# CHLRE_07g321550v5 (BZIP domain-containing protein) in Chlamydomonas reinhardtii

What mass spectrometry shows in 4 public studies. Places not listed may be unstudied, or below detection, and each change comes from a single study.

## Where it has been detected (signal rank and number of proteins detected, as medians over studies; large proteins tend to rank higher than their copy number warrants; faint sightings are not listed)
- cultured cells | rank 2700 of 7100 (3 studies, 2600 to 5800)

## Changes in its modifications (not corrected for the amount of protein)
- S99 phosphorylation (CHLRE_07g321550v5): high light for 24 h vs normal light, in Chlamydomonas reinhardtii cells grown photoautotrophically in TP medium (strains CC-124, CC-125 and CC-4375 IFT46::YFP): 2.8-fold higher (n=12)
- T96 phosphorylation (CHLRE_07g321550v5): high light for 24 h vs normal light, in Chlamydomonas reinhardtii cells grown photoautotrophically in TP medium (strains CC-124, CC-125 and CC-4375 IFT46::YFP): 3.3-fold higher (n=12)